**Neutral lipids in diethylnitrosamine-induced liver tumors versus adjacent liver of high-fat-fed C57BL/6N mice**

Male C57BL/6N mice received the carcinogen diethylnitrosamine (DEN) at two weeks of age and were fed a 60% high-fat diet from six weeks, which promotes hepatocellular carcinoma. At the endpoint, tumors were separated from the surrounding tumor-free liver of the same animals. Both tissues were analysed for triglycerides, diglycerides, cholesteryl esters and sphingolipids.

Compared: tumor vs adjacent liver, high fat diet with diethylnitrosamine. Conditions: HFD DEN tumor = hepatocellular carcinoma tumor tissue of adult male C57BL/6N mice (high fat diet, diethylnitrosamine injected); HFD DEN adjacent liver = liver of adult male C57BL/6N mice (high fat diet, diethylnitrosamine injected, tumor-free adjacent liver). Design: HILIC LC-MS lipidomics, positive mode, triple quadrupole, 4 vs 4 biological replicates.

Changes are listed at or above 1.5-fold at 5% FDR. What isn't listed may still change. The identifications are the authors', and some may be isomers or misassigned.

Of 865 compounds compared, 222 were higher and 2 lower in “HFD DEN tumor” than in “HFD DEN adjacent liver”.

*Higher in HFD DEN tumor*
TG 20:4_44:6: 25×; TG 20:4_44:9: 25×; TG 18:0_36:1: 20×; TG 22:6_44:7: 19×; TG 22:4_34:0: 18×; TG 20:3_44:10: 17×; TG 20:2_34:0: 13×; TG 22:4_42:6: 12×; TG 18:0_44:11: 12×; TG 22:6_44:9: 12×; TG 22:6_42:5: 11×; TG 22:5_44:9: 11×; TG 18:0_44:8: 10×; TG 22:5_42:5: 10×; TG 22:5_42:9: 10×; TG 22:6_44:8: 9.8×; TG 18:0_42:4: 9.3×; TG 22:4_42:7: 9.3×; TG 20:2_42:4: 9.3×; TG 20:4_42:6: 9.1×; TG 22:6_44:6: 8.8×; TG 44:11_22:5: 8.8×; TG 22:5_42:10: 8.5×; TG 22:4_42:9: 8.3×; TG 18:0_44:12: 8.3×; TG 20:4_44:8: 8.2×; TG 18:1_44:6: 8.1×; TG 20:3_42:6: 7.9×; TG 20:3_42:8: 7.8×; TG 22:5_40:5: 7.7×.
TG 18:0_42:6: 7.7×; TG 22:5_44:7: 7.7×; TG 20:4_42:5: 7.6×; TG 18:0_44:10: 7.4×; TG 20:3_44:6: 7.4×; TG 20:3_42:5: 7.2×; TG 22:4_42:11: 7.1×; TG 20:2_42:5: 7×; TG 22:5_42:6: 6.9×; TG 20:4_42:9: 6.8×; TG 22:4_40:6: 6.7×; TG 22:6_44:4: 6.7×; DG 16:0_22:4: 6.4×; TG 20:3_42:9: 6.3×; Cer 18:0;O2/18:0: 6.3×; TG 20:4_44:10: 6.2×; TG 20:3_44:9: 6.2×; TG 20:4_44:12: 6.2×; TG 44:12_22:6: 6.1×; TG 18:0_44:6: 6.1×; TG 22:4_42:8: 6×; TG 20:4_44:7: 6×; TG 18:0_44:9: 6×; TG 20:2_42:9: 6×; TG 20:4_42:7: 6×; TG 20:4_42:11: 6×; DG 20:0_22:4: 5.9×; TG 20:3_34:0: 5.9×; TG 22:4_40:5: 5.8×; TG 44:12_22:5: 5.7×.
TG 16:0_44:7: 5.7×; TG 20:5_42:10: 5.7×; TG 20:2_42:10: 5.7×; TG 20:4_40:4: 5.7×; TG 20:4_44:4: 5.6×; TG 18:2_44:9: 5.6×; TG 44:10_22:6: 5.6×; TG 22:5_44:8: 5.5×; TG 16:0_44:6: 5.5×; TG 18:1_44:8: 5.4×; TG 22:2_40:4: 5.4×; TG 22:6_42:6: 5.4×; TG 22:4_44:11: 5.4×; TG 18:2_44:6: 5.4×; TG 20:4_42:10: 5.2×; TG 22:5_40:6: 5.1×; TG 22:6_42:4: 5.1×; TG 22:4_44:9: 5.1×; TG 20:4_40:6: 5.1×; TG 20:4_42:8: 5.1×; TG 20:5_44:12: 5×; TG 22:5_40:4: 5×; TG 20:4_42:4: 4.9×; TG 22:6_42:10: 4.9×; TG 20:5_44:7: 4.9×; TG 18:1_44:10: 4.9×; TG 20:5_44:4: 4.9×; TG 20:5_42:5: 4.9×; TG 20:3_42:10: 4.8×; TG 20:4_40:5: 4.8×.
TG 22:4_42:10: 4.8×; TG 20:2_42:7: 4.7×; TG 18:0_42:10: 4.7×; TG 22:2_42:7: 4.7×; TG 22:6_40:4: 4.7×; TG 20:3_40:5: 4.6×; TG 20:2_36:1: 4.6×; TG 22:6_34:0: 4.6×; TG 22:6_40:5: 4.6×; Cer 18:1;O2/26:0: 4.6×; TG 18:1_44:9: 4.6×; TG 22:2_34:0: 4.5×; TG 18:1_44:7: 4.5×; TG 22:6_42:7: 4.5×; TG 20:2_40:5: 4.5×; TG 20:4_34:0: 4.4×; TG 20:2_40:4: 4.4×; TG 18:0_44:7: 4.4×; TG 22:6_40:6: 4.3×; TG 20:4_36:0: 4.3×; TG 20:4_44:11: 4.3×; TG 20:3_40:4: 4.2×; TG 22:2_40:6: 4.2×; TG 22:5_42:11: 4.2×; TG 44:11_22:6: 4.2×; TG 16:0_42:4: 4.2×; TG 22:4_40:7: 4.1×; TG 20:2_42:6: 4.1×; TG 18:0_42:7: 4.1×; TG 20:3_44:7: 4×.
Cer 18:0;O2/16:0: 4×; TG 22:4_42:5: 4×; TG 20:3_44:4: 4×; TG 18:0_42:9: 4×; DG 20:4_20:4: 3.9×; TG 18:2_44:8: 3.9×; TG 22:5_42:4: 3.9×; TG 22:6_42:8: 3.9×; TG 20:3_40:6: 3.9×; TG 20:2_40:6: 3.9×; TG 22:6_42:9: 3.9×; TG 18:0_40:5: 3.8×; TG 18:1_42:10: 3.8×; TG 18:0_42:8: 3.8×; TG 18:1_42:5: 3.8×; TG 20:5_40:4: 3.8×; TG 20:2_42:8: 3.8×; TG 18:2_42:6: 3.7×; TG 22:5_42:7: 3.7×; TG 20:4_38:6: 3.6×; TG 20:5_40:3: 3.6×; TG 16:1_44:8: 3.6×; TG 20:4_38:4: 3.6×; TG 20:4_36:6: 3.6×; TG 20:2_32:0: 3.5×; TG 22:2_38:7: 3.5×; TG 18:0_38:6: 3.5×; TG 16:0_42:10: 3.5×; TG 20:3_36:1: 3.5×; TG 20:5_42:6: 3.5×.
TG 18:3_42:5: 3.5×; TG 22:4_36:1: 3.5×; TG 20:3_38:4: 3.5×; TG 18:1_42:6: 3.4×; Cer 18:0;O2/20:5: 3.4×; Cer 18:1;O2/16:0: 3.4×; TG 16:1_44:7: 3.4×; Cer 18:1;O2/18:0: 3.4×; TG 18:0_40:6: 3.4×; TG 18:2_44:7: 3.4×; Cer 18:1;O2/16:2: 3.3×; TG 22:2_38:6: 3.3×; TG 20:4_38:5: 3.3×; TG 16:0_44:8: 3.3×; TG 22:4_40:8: 3.3×; TG 16:0_42:5: 3.3×; TG 22:4_38:4: 3.3×; TG 20:4_40:7: 3.2×; TG 20:4_38:3: 3.2×; TG 20:5_40:6: 3.2×; TG 20:3_42:7: 3.2×; TG 20:2_38:4: 3.2×; TG 18:0_40:7: 3.2×; TG 20:5_40:5: 3.2×; Cer 18:1;O2/22:6: 3.2×; TG 22:5_36:6: 3.2×; TG 22:6_40:10: 3.2×; TG 20:3_38:6: 3.1×; TG 22:4_38:5: 3.1×; TG 18:3_40:5: 3.1×.
TG 16:1_44:6: 3.1×; TG 22:5_38:4: 3.1×; TG 22:5_42:8: 3.1×; TG 20:4_36:4: 3.1×; TG 18:0_38:4: 3×; TG 22:5_40:7: 3×; TG 20:4_36:2: 3×; SM 18:1;O2/26:1: 3×; TG 20:3_36:6: 3×; TG 20:4_40:10: 3×; TG 22:4_40:4: 3×; TG 20:4_32:0: 2.9×; TG 22:2_40:7: 2.9×; TG 18:1_42:9: 2.9×; TG 20:3_38:5: 2.9×; TG 20:3_40:7: 2.9×; TG 18:3_42:7: 2.9×; HexCer 18:1;O2/18:0: 2.8×; TG 18:2_42:10: 2.8×; TG 22:2_38:4: 2.8×; TG 18:3_42:6: 2.8×; TG 18:2_42:5: 2.8×; TG 16:0_44:9: 2.7×; TG 20:4_36:1: 2.7×; TG 22:5_36:1: 2.7×; TG 22:4_32:0: 2.7×; TG 18:3_42:4: 2.7×; CE 22:6: 2.7×; TG 22:5_38:5: 2.6×; TG 22:5_40:9: 2.6×.
TG 20:3_36:5: 2.6×; TG 22:5_38:3: 2.5×; Cer 18:0;O2/24:1: 2.5×; TG 18:3_40:6: 2.5×; TG 18:1_44:4: 2.4×; SM 18:1;O2/18:0: 2×.

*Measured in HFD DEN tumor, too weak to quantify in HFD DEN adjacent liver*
DG 14:1_22:5: 4/4 replicates; DG 18:0_18:0: 4/4 replicates; TG 20:2_44:6: 4/4 replicates; TG 22:4_44:8: 4/4 replicates; TG 18:3_44:10: 4/4 replicates; TG 20:2_44:11: 4/4 replicates.

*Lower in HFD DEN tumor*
SM 18:1;O2/22:6: 3.5×; TG 16:1_40:2: 2.7×.

Tumors gain mostly triglycerides with very long polyunsaturated chains, as well as stearate-containing species such as TG 18:0_36:1 and DG 18:0_18:0. This points to altered fat storage and fatty acid handling in the tumor. A sphingomyelin (SM 18:1;O2/22:6) and a triglyceride (TG 16:1_40:2) decrease.